== Protein abundance in mouse gastrocnemius muscle from wild-type mice on a high-fat diet (rows 1–316 of 4112) ==

Gastrocnemius, a mixed but largely fast-twitch calf muscle, was taken from adult male wild-type mice. The mice had been fed a high-fat diet (40% of calories from fat) for 10 weeks. They served as controls in a study of a muscle-specific tafazzin knockout model of Barth syndrome.

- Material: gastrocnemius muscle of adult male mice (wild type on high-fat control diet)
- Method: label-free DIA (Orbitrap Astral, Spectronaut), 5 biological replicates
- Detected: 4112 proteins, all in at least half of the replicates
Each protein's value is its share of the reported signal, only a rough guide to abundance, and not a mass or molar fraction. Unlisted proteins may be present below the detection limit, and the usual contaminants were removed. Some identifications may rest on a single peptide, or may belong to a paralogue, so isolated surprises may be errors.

rank	gene_name	protein	amount (%)	found_in
1	Acta1	Actin, alpha skeletal muscle	14	5/5
2	Pvalb	Parvalbumin alpha	5	5/5
3	Myh4	Myosin-4	4.6	5/5
4	Myl1	Myosin light chain 1/3, skeletal muscle isoform	4.1	5/5
5	Ckm	Creatine kinase M-type	3.9	5/5
6	Myh7	Myosin-7	3	5/5
7	Tpm1	Tropomyosin alpha-1 chain	2.6	5/5
8	Tpm3	Tropomyosin alpha-3 chain	2.1	5/5
9	Tpm2	Tropomyosin beta chain	2	5/5
10	Myh2	Myosin-2	2	5/5
11	Aldoa	Fructose-bisphosphate aldolase A	1.7	5/5
12	Atp2a1	Sarcoplasmic/endoplasmic reticulum calcium ATPase 1	1.7	5/5
13	Gapdh	Glyceraldehyde-3-phosphate dehydrogenase	1.7	5/5
14	Hbb-bs	Beta-globin	1.5	5/5
15	Tnni2	Troponin I, fast skeletal muscle	1.5	5/5
16	Eno3	Beta-enolase	1.4	5/5
17	Eno1	Alpha-enolase	1.2	5/5
18	Myl3	Myosin light chain 3	1.1	5/5
19	Hba	Hemoglobin subunit alpha	1	5/5
20	Pgam2	Phosphoglycerate mutase 2	0.92	5/5
21	Pkm	Pyruvate kinase PKM	0.82	5/5
22	Myl6	Myosin light polypeptide 6	0.8	5/5
23	Ldha	L-lactate dehydrogenase A chain	0.74	5/5
24	Casq1	Calsequestrin-1	0.71	5/5
25	Tnnt3	Troponin T, fast skeletal muscle	0.65	5/5
26	Pygm	Glycogen phosphorylase, muscle form	0.61	5/5
27	Ca3	Carbonic anhydrase 3	0.6	5/5
28	Actn3	Alpha-actinin-3	0.56	5/5
29	Mybpc2	Myosin-binding protein C, fast-type	0.55	5/5
30	Myl4	Myosin light chain 4	0.54	5/5
31	Tpi1	Triosephosphate isomerase	0.53	5/5
32	Alb	Albumin	0.52	5/5
33	Tnnc2	Troponin C, skeletal muscle	0.49	5/5
34	Actn2	Alpha-actinin-2	0.43	5/5
35	Ak1	Adenylate kinase isoenzyme 1	0.42	5/5
36	Actn4	Alpha-actinin-4	0.41	5/5
37	Slc25a4	ADP/ATP translocase 1	0.41	5/5
38	Calm1/Calm2/Calm3	Calmodulin-1	0.39	5/5
39	Slc25a5	ADP/ATP translocase 2	0.35	5/5
40	Atp5f1a	ATP synthase F(1) complex subunit alpha, mitochondrial	0.34	5/5
41	Atp5f1b	ATP synthase F(1) complex catalytic subunit beta, mitochondrial	0.34	5/5
42	Neb	Nebulin	0.33	5/5
43	Mb	Myoglobin	0.33	5/5
44	Myh1	Myosin-1	0.33	5/5
45	Col1a1	Collagen alpha-1(I) chain	0.32	5/5
46	Pgk1	Phosphoglycerate kinase 1	0.31	5/5
47	Tnnt1	Troponin T, slow skeletal muscle	0.28	5/5
48	Myoz1	Myozenin-1	0.24	5/5
49	Myom2	Myomesin 2	0.23	5/5
50	Ldb3	LIM domain-binding protein 3	0.22	5/5
51	Ckmt2	Creatine kinase S-type, mitochondrial	0.21	5/5
52	Col1a2	Collagen alpha-2(I) chain	0.21	5/5
53	Mtco2	Cytochrome c oxidase subunit 2	0.21	5/5
54	Mdh2	Malate dehydrogenase, mitochondrial	0.2	5/5
55	Srl	Sarcalumenin	0.19	5/5
56	Ttn	Titin	0.19	5/5
57	Pgm1	Phosphoglucomutase-1	0.18	5/5
58	Mdh1	Malate dehydrogenase, cytoplasmic	0.18	5/5
59	Aco2	Aconitate hydratase, mitochondrial	0.18	5/5
60	Fabp3	Fatty acid-binding protein, heart	0.17	5/5
61	Eef1a2	Elongation factor 1-alpha 2	0.17	5/5
62	Pfkm	ATP-dependent 6-phosphofructokinase, muscle type	0.17	5/5
63	Gpi	Glucose-6-phosphate isomerase	0.15	5/5
64	Myom1	Myomesin-1	0.15	5/5
65	Pdlim5	PDZ and LIM domain protein 5	0.15	5/5
66	Park7	Parkinson disease protein 7 homolog	0.14	5/5
67	Des	Desmin	0.13	5/5
68	Vim	Vimentin	0.13	5/5
69	Mybpc1	Myosin binding protein C, slow-type	0.13	5/5
70	Cox5a	Cytochrome c oxidase subunit 5A, mitochondrial	0.12	5/5
71	Cycs	Cytochrome c, somatic	0.11	5/5
72	Vdac1	Non-selective voltage-gated ion channel VDAC1	0.11	5/5
73	Fhl1	Four and a half LIM domains protein 1	0.11	5/5
74	Gpd1	Glycerol-3-phosphate dehydrogenase [NAD(+)], cytoplasmic	0.1	5/5
75	Macrod1	ADP-ribose glycohydrolase MACROD1	0.1	5/5
76	Ndufa4	Cytochrome c oxidase subunit NDUFA4	0.1	5/5
77	Cox5b	Cytochrome c oxidase subunit 5B, mitochondrial	0.1	5/5
78	Hspa2	Heat shock-related 70 kDa protein 2	0.1	5/5
79	Got2	Aspartate aminotransferase, mitochondrial	0.1	5/5
80	Slc25a3	Solute carrier family 25 member 3	0.1	5/5
81	Ampd1	AMP deaminase 1	0.099	5/5
82	Hspa8	Heat shock cognate 71 kDa protein	0.098	5/5
83	Rps27a	Ubiquitin-ribosomal protein eS31 fusion protein	0.096	5/5
84	Cox6b1	Cytochrome c oxidase subunit 6B1	0.093	5/5
85	H2bc7/H2bc14/H2bc3/…	Histone H2B type 1-F/J/L	0.093	5/5
86	Pdlim7	PDZ and LIM domain protein 7	0.092	5/5
87	Pygb	Glycogen phosphorylase, brain form	0.089	5/5
88	H4c1	Histone H4	0.089	5/5
89	Sod1	Superoxide dismutase [Cu-Zn]	0.088	5/5
90	Myot	Myotilin	0.087	5/5
91	Atp5pd	ATP synthase peripheral stalk subunit d, mitochondrial	0.086	5/5
92	Pebp1	Phosphatidylethanolamine-binding protein 1	0.086	5/5
93	Idh3a	Isocitrate dehydrogenase [NAD] subunit alpha, mitochondrial	0.084	5/5
94	Uqcrc1	Cytochrome b-c1 complex subunit 1, mitochondrial	0.082	5/5
95	Cs	Citrate synthase, mitochondrial	0.08	5/5
96	Myl2	Myosin regulatory light chain 2, ventricular/cardiac muscle isoform	0.078	5/5
97	Nme2	Nucleoside diphosphate kinase B	0.077	5/5
98	Got1	Aspartate aminotransferase, cytoplasmic	0.077	5/5
99	Rtn2	Reticulon-2	0.077	5/5
100	Uqcrfs1	Cytochrome b-c1 complex subunit Rieske, mitochondrial	0.074	5/5
101	Acadl	Long-chain specific acyl-CoA dehydrogenase, mitochondrial	0.074	5/5
102	Etfa	Electron transfer flavoprotein subunit alpha, mitochondrial	0.071	5/5
103	Acyp1	Acylphosphatase-1	0.071	5/5
104	Dlat	Dihydrolipoyllysine-residue acetyltransferase component of pyruvate dehydrogenase complex, mitochondrial	0.07	5/5
105	Atp5f1d	ATP synthase F(1) complex subunit delta, mitochondrial	0.069	5/5
106	Cryab	Alpha-crystallin B chain	0.067	5/5
107	Cox6c	Cytochrome c oxidase subunit 6C	0.067	5/5
108	Ndrg2	Protein NDRG2	0.066	5/5
109	Adss1	Adenylosuccinate synthetase isozyme 1	0.066	5/5
110	Atp5mf	ATP synthase F(0) complex subunit f, mitochondrial	0.066	5/5
111	Atp5po	ATP synthase peripheral stalk subunit OSCP, mitochondrial	0.065	5/5
112	Cox4i1	Cytochrome c oxidase subunit 4 isoform 1, mitochondrial	0.065	5/5
113	Serpina1b	Alpha-1-antitrypsin 1-2	0.064	5/5
114	Apobec2	C->U-editing enzyme APOBEC-2	0.063	5/5
115	Atp5pb	ATP synthase peripheral stalk subunit b, mitochondrial	0.063	5/5
116	Prdx1	Peroxiredoxin-1	0.062	5/5
117	Hadhb	Trifunctional enzyme subunit beta, mitochondrial	0.06	5/5
118	Csl	Citrate synthase	0.06	4/5
119	Hadha	Trifunctional enzyme subunit alpha, mitochondrial	0.059	5/5
120	Ywhag	14-3-3 protein gamma	0.058	5/5
121	Tubb4b	Tubulin beta-4B chain	0.058	5/5
122	Flnc	Filamin-C	0.057	5/5
123	Capzb	F-actin-capping protein subunit beta	0.057	5/5
124	Akr1b1	Aldo-keto reductase family 1 member B1	0.057	5/5
125	Atp5pf	ATP synthase peripheral stalk subunit F6, mitochondrial	0.056	5/5
126	Apoa1	Apolipoprotein A-I	0.055	5/5
127	Anxa6	Annexin A6	0.055	5/5
128	Uqcrc2	Cytochrome b-c1 complex subunit 2, mitochondrial	0.055	5/5
129	Cse1l	Exportin-2	0.055	5/5
130	Idh2	Isocitrate dehydrogenase [NADP], mitochondrial	0.055	5/5
131	Sucla2	Succinate--CoA ligase [ADP-forming] subunit beta, mitochondrial	0.054	5/5
132	Gstm1	Glutathione S-transferase Mu 1	0.054	5/5
133	Cyc1	Cytochrome c1, heme protein, mitochondrial	0.054	5/5
134	Klhl41	Kelch-like protein 41	0.054	5/5
135	Mif	Macrophage migration inhibitory factor	0.054	5/5
136	Pdha1	Pyruvate dehydrogenase E1 component subunit alpha, somatic form, mitochondrial	0.054	5/5
137	Lgals1	Galectin-1	0.053	5/5
138	Zfyve19	Abscission/NoCut checkpoint regulator	0.053	5/5
139	Ryr1	Ryanodine receptor 1	0.053	5/5
140	Sepsecs	O-phosphoseryl-tRNA(Sec) selenium transferase	0.051	5/5
141	Ppia	Peptidyl-prolyl cis-trans isomerase A	0.051	5/5
142	Ugp2	UTP--glucose-1-phosphate uridylyltransferase	0.05	5/5
143	Pfkl	ATP-dependent 6-phosphofructokinase, liver type	0.05	5/5
144	Capza2	F-actin-capping protein subunit alpha-2	0.049	5/5
145	Mybph	Myosin-binding protein H	0.049	5/5
146	Agl	Glycogen debranching enzyme	0.049	5/5
147	Pdhb	Pyruvate dehydrogenase E1 component subunit beta, mitochondrial	0.049	5/5
148	Dlst	Dihydrolipoyllysine-residue succinyltransferase component of 2-oxoglutarate dehydrogenase complex, mitochondrial	0.049	5/5
149	Dbi	Acyl-CoA-binding protein	0.049	5/5
150	Atp5f1c	ATP synthase F(1) complex subunit gamma, mitochondrial	0.048	5/5
151	Atp5me	ATP synthase F(0) complex subunit e, mitochondrial	0.048	5/5
152	Slc25a12	Electrogenic aspartate/glutamate antiporter SLC25A12, mitochondrial	0.047	5/5
153	Zswim4	Zinc finger SWIM domain-containing protein 4	0.046	5/5
154	Etfb	Electron transfer flavoprotein subunit beta	0.046	5/5
155	Gstp1	Glutathione S-transferase P 1	0.045	5/5
156	Cox7a1	Cytochrome c oxidase subunit 7A1, mitochondrial	0.045	5/5
157	Hsp90ab1	Heat shock protein HSP 90-beta	0.045	5/5
158	Smyd1	Histone-lysine N-methyltransferase Smyd1	0.044	5/5
159	Bin1	Myc box-dependent-interacting protein 1	0.044	5/5
160	Tuba4a	Tubulin alpha-4A chain	0.044	5/5
161	Atp5mg	ATP synthase F(0) complex subunit g, mitochondrial	0.043	5/5
162	Obscn	Obscurin	0.043	5/5
163	Acat1	Acetyl-CoA acetyltransferase, mitochondrial	0.043	5/5
164	Uqcrb	Cytochrome b-c1 complex subunit 7	0.042	5/5
165	Acaa2	3-ketoacyl-CoA thiolase, mitochondrial	0.042	5/5
166	Actb	Actin, cytoplasmic 1	0.041	5/5
167	Glo1	Lactoylglutathione lyase	0.041	5/5
168	Ndufs1	NADH-ubiquinone oxidoreductase 75 kDa subunit, mitochondrial	0.041	5/5
169	Cox7c	Cytochrome c oxidase subunit 7C, mitochondrial	0.041	5/5
170	Ogdh	2-oxoglutarate dehydrogenase complex component E1	0.041	5/5
171	Ndufs3	NADH dehydrogenase [ubiquinone] iron-sulfur protein 3, mitochondrial	0.041	5/5
172	Prdx5	Peroxiredoxin-5, mitochondrial	0.04	5/5
173	Ywhae	14-3-3 protein epsilon	0.04	5/5
174	Fh	Fumarate hydratase, mitochondrial	0.04	5/5
175	Suclg1	Succinate--CoA ligase [ADP/GDP-forming] subunit alpha, mitochondrial	0.04	5/5
176	Synpo2	Synaptopodin-2	0.039	5/5
177	Mpz	Myelin protein P0	0.039	5/5
178	Dld	Dihydrolipoyl dehydrogenase, mitochondrial	0.039	5/5
179	Hint1	Adenosine 5'-monophosphoramidase HINT1	0.039	5/5
180	Rtn4	Reticulon-4	0.038	5/5
181	Ndufa8	NADH dehydrogenase [ubiquinone] 1 alpha subcomplex subunit 8	0.038	5/5
182	Ivd	Isovaleryl-CoA dehydrogenase, mitochondrial	0.038	5/5
183	Stac3	SH3 and cysteine-rich domain-containing protein 3	0.038	5/5
184	Vdac2	Non-selective voltage-gated ion channel VDAC2	0.037	5/5
185	Gstm2	Glutathione S-transferase Mu 2	0.037	5/5
186	Sdhb	Succinate dehydrogenase [ubiquinone] iron-sulfur subunit, mitochondrial	0.037	5/5
187	Coq9	Ubiquinone biosynthesis protein COQ9, mitochondrial	0.037	5/5
188	Sdha	Succinate dehydrogenase [ubiquinone] flavoprotein subunit, mitochondrial	0.037	5/5
189	Pdlim3	PDZ and LIM domain protein 3	0.037	5/5
190	Txn	Thioredoxin	0.036	5/5
191	Vdac3	Non-selective voltage-gated ion channel VDAC3	0.036	5/5
192	Gyg1	Glycogenin-1	0.036	5/5
193	Acadm	Medium-chain specific acyl-CoA dehydrogenase, mitochondrial	0.035	5/5
194	Ldhb	L-lactate dehydrogenase B chain	0.035	5/5
195	Myh13	Myosin, heavy polypeptide 13, skeletal muscle	0.035	5/5
196	Uqcrh	Cytochrome b-c1 complex subunit 6, mitochondrial	0.035	5/5
197	Acyp2	Acylphosphatase-2	0.035	5/5
198	Nipsnap2	Protein NipSnap homolog 2	0.035	5/5
199	Acadvl	Very long-chain specific acyl-CoA dehydrogenase, mitochondrial	0.035	5/5
200	Eif5a	Eukaryotic translation initiation factor 5A-1	0.035	5/5
201	Uqcrq	Cytochrome b-c1 complex subunit 8	0.034	5/5
202	Fxyd1	Phospholemman	0.034	5/5
203	Acsl1	Long-chain-fatty-acid--CoA ligase 1	0.034	5/5
204	Tf	Serotransferrin	0.033	5/5
205	Eci1	Enoyl-CoA delta isomerase 1, mitochondrial	0.033	5/5
206	Dcn	Decorin	0.032	5/5
207	Tmod4	Tropomodulin-4	0.032	5/5
208	Hspe1	10 kDa heat shock protein, mitochondrial	0.031	5/5
209	Vcp	Transitional endoplasmic reticulum ATPase	0.031	5/5
210	Atp1a2	Sodium/potassium-transporting ATPase subunit alpha-2	0.031	5/5
211	Fkbp1a	Peptidyl-prolyl cis-trans isomerase FKBP1A	0.031	5/5
212	Lum	Lumican	0.031	5/5
213	Sod2	Superoxide dismutase [Mn], mitochondrial	0.031	5/5
214	Serpinb6	Serpin B6	0.03	5/5
215	Cfl2	Cofilin-2	0.03	5/5
216	Ndufv2	NADH dehydrogenase [ubiquinone] flavoprotein 2, mitochondrial	0.03	5/5
217	Eef2	Elongation factor 2	0.03	5/5
218	Abhd14b	Putative protein-lysine deacylase ABHD14B	0.03	5/5
219	Serpina3m	Serine protease inhibitor A3M	0.03	5/5
220	Sh3bgr	SH3 domain-binding glutamic acid-rich protein	0.029	5/5
221	Fmod	Fibromodulin	0.029	5/5
222	Col6a2	Collagen alpha-2(VI) chain	0.029	5/5
223	Hspd1	60 kDa heat shock protein, mitochondrial	0.029	5/5
224	Hhatl	Protein-cysteine N-palmitoyltransferase HHAT-like protein	0.029	5/5
225	Ttr	Transthyretin	0.029	5/5
226	Ndufa7	NADH dehydrogenase [ubiquinone] 1 alpha subcomplex subunit 7	0.029	5/5
227	Hspb6	Heat shock protein beta-6	0.029	5/5
228	Tmem38a	Trimeric intracellular cation channel type A	0.028	5/5
229	Plec	Plectin	0.028	5/5
230	Myoz3	Myozenin-3	0.028	5/5
231	Ndufa10	NADH dehydrogenase [ubiquinone] 1 alpha subcomplex subunit 10, mitochondrial	0.028	5/5
232	Decr1	2,4-dienoyl-CoA reductase [(3E)-enoyl-CoA-producing], mitochondrial	0.028	5/5
233	Cpt1b	Carnitine O-palmitoyltransferase 1, muscle isoform	0.028	5/5
234	Prdx3	Thioredoxin-dependent peroxide reductase, mitochondrial	0.028	5/5
235	Ndufa13	NADH dehydrogenase [ubiquinone] 1 alpha subcomplex subunit 13	0.027	5/5
236	Trim72	Tripartite motif-containing protein 72	0.027	5/5
237	Ahnak	AHNAK nucleoprotein	0.027	5/5
238	Vapb	Vesicle-associated membrane protein-associated protein B	0.027	5/5
239	Ndufb11	NADH dehydrogenase [ubiquinone] 1 beta subcomplex subunit 11, mitochondrial	0.027	5/5
240	Phkb	Phosphorylase b kinase regulatory subunit beta	0.026	5/5
241	Idh3b	Isocitrate dehydrogenase	0.026	5/5
242	Hadh	Hydroxyacyl-coenzyme A dehydrogenase, mitochondrial	0.025	5/5
243	Ndufs2	NADH dehydrogenase [ubiquinone] iron-sulfur protein 2, mitochondrial	0.025	5/5
244	Hspb1	Heat shock protein beta-1	0.025	5/5
245	Mylk2	Myosin light chain kinase 2, skeletal/cardiac muscle	0.024	5/5
246	Cacna2d1	Voltage-dependent calcium channel subunit alpha-2/delta-1	0.024	5/5
247	Sypl2	Synaptophysin-like protein 2	0.024	5/5
248	Ube2n	Ubiquitin-conjugating enzyme E2 N	0.024	5/5
249	Ndufs8	NADH dehydrogenase [ubiquinone] iron-sulfur protein 8, mitochondrial	0.024	5/5
250	Ndufab1	Acyl carrier protein, mitochondrial	0.024	5/5
251	Trap1	Heat shock protein 75 kDa, mitochondrial	0.024	5/5
252	Gc	Vitamin D-binding protein	0.024	5/5
253	Ndufb3	NADH dehydrogenase [ubiquinone] 1 beta subcomplex subunit 3	0.024	5/5
254	Fabp4	Fatty acid-binding protein, adipocyte	0.024	5/5
255	Gatd3	Glutamine amidotransferase-like class 1 domain-containing protein 3, mitochondrial	0.024	5/5
256	Ndufb5	NADH dehydrogenase [ubiquinone] 1 beta subcomplex subunit 5, mitochondrial	0.023	5/5
257	Prdx6	Peroxiredoxin-6	0.023	5/5
258	Hspa9	Stress-70 protein, mitochondrial	0.023	5/5
259	Prdx2	Peroxiredoxin-2	0.023	5/5
260	Ndufv1	NADH dehydrogenase [ubiquinone] flavoprotein 1, mitochondrial	0.023	5/5
261	Phkg1	Phosphorylase b kinase gamma catalytic chain, skeletal muscle/heart isoform	0.023	5/5
262	Idh3g	Isocitrate dehydrogenase [NAD] subunit gamma 1, mitochondrial	0.023	5/5
263	Ndufs5	NADH dehydrogenase [ubiquinone] iron-sulfur protein 5	0.023	5/5
264	Chchd3	MICOS complex subunit Mic19	0.023	5/5
265	Ndufs6	NADH dehydrogenase [ubiquinone] iron-sulfur protein 6, mitochondrial	0.023	5/5
266	Ndufs4	NADH dehydrogenase [ubiquinone] iron-sulfur protein 4, mitochondrial	0.023	5/5
267	Naca	Nascent polypeptide-associated complex subunit alpha, muscle-specific form	0.023	5/5
268	Immt	MICOS complex subunit Mic60	0.023	5/5
269	Pgm5	Phosphoglucomutase-like protein 5	0.022	5/5
270	Tufm	Elongation factor Tu, mitochondrial	0.022	5/5
271	Rab1a	Ras-related protein Rab-1A	0.022	5/5
272	Slc25a11	Mitochondrial 2-oxoglutarate/malate carrier protein	0.022	5/5
273	Synpo2l	Synaptopodin 2-like protein	0.022	5/5
274	Pmpcb	Mitochondrial-processing peptidase subunit beta	0.022	5/5
275	Gys1	Glycogen [starch] synthase, muscle	0.021	5/5
276	Ndufs7	NADH dehydrogenase [ubiquinone] iron-sulfur protein 7, mitochondrial	0.021	5/5
277	Idh1	Isocitrate dehydrogenase [NADP] cytoplasmic	0.021	5/5
278	Tnni1	Troponin I, slow skeletal muscle	0.021	5/5
279	Hpx	Hemopexin	0.021	5/5
280	Nans	N-acetylneuraminate-9-phosphate synthase	0.021	5/5
281	Fhl3	Four and a half LIM domains protein 3	0.021	5/5
282	Cox7b	Cytochrome c oxidase subunit 7B, mitochondrial	0.021	5/5
283	Cavin1	Caveolae-associated protein 1	0.021	5/5
284	Ndufc2	NADH dehydrogenase [ubiquinone] 1 subunit C2	0.02	5/5
285	Sar1b	Small COPII coat GTPase SAR1B	0.02	5/5
286	Eef1g	Elongation factor 1-gamma	0.02	5/5
287	Ndufb8	NADH dehydrogenase [ubiquinone] 1 beta subcomplex subunit 8, mitochondrial	0.02	5/5
288	Tpt1	Translationally-controlled tumor protein	0.02	5/5
289	Col6a1	Collagen alpha-1(VI) chain	0.02	5/5
290	Ube2v1	Ubiquitin-conjugating enzyme E2 variant 1	0.02	5/5
291	Aldh6a1	Methylmalonate-semialdehyde/malonate-semialdehyde dehydrogenase [acylating], mitochondrial	0.02	5/5
292	Cisd1	CDGSH iron-sulfur domain-containing protein 1	0.02	5/5
293	Ndufb4	NADH dehydrogenase [ubiquinone] 1 beta subcomplex subunit 4	0.019	5/5
294	Csnk2a2ip	Casein kinase II subunit alpha'-interacting protein	0.019	5/5
295	Ndufv3	NADH dehydrogenase [ubiquinone] flavoprotein 3, mitochondrial	0.019	5/5
296	Ndufb10	NADH dehydrogenase [ubiquinone] 1 beta subcomplex subunit 10	0.019	5/5
297	Ndufb2	NADH dehydrogenase [ubiquinone] 1 beta subcomplex subunit 2, mitochondrial	0.019	5/5
298	Ndufa12	NADH dehydrogenase [ubiquinone] 1 alpha subcomplex subunit 12	0.019	5/5
299	Cox7a2	Cytochrome c oxidase subunit 7A2, mitochondrial	0.019	5/5
300	Ndufb6	NADH dehydrogenase [ubiquinone] 1 beta subcomplex subunit 6	0.018	5/5
301	Ndufa9	NADH dehydrogenase [ubiquinone] 1 alpha subcomplex subunit 9, mitochondrial	0.018	5/5
302	Tcap	Telethonin	0.018	5/5
303	Jph2	Junctophilin-2	0.018	5/5
304	Ywhaz	14-3-3 protein zeta/delta	0.017	5/5
305	Fsd2	Fibronectin type III and SPRY domain-containing protein 2	0.017	5/5
306	Ndufa2	NADH dehydrogenase [ubiquinone] 1 alpha subcomplex subunit 2	0.017	5/5
307	Fth1	Ferritin heavy chain	0.017	5/5
308	Ndufa3	NADH dehydrogenase [ubiquinone] 1 alpha subcomplex subunit 3	0.017	5/5
309	Diaph1	Protein diaphanous homolog 1	0.017	5/5
310	Rplp2	Large ribosomal subunit protein P2	0.017	5/5
311	Lmna	Prelamin-A/C	0.017	5/5
312	Ppp2r1a	Serine/threonine-protein phosphatase 2A 65 kDa regulatory subunit A alpha isoform	0.017	5/5
313	Serpina3k	Serine protease inhibitor A3K	0.017	5/5
314	Mphosph10	U3 small nucleolar ribonucleoprotein protein MPP10	0.016	5/5
315	Prr33	Proline-rich protein 33	0.016	5/5
316	Prelp	Prolargin	0.016	5/5

Contractile proteins (skeletal actin, myosin heavy and light chains, tropomyosins, troponins) and glycolytic enzymes such as aldolase A, GAPDH and beta-enolase lead the list, as expected for a glycolytic fast muscle. Fast myosins (Myh4, Myh2, Myh1) appear alongside slow Myh7, reflecting the muscle's mixed fibre composition. Hemoglobin and albumin come from blood retained in the tissue.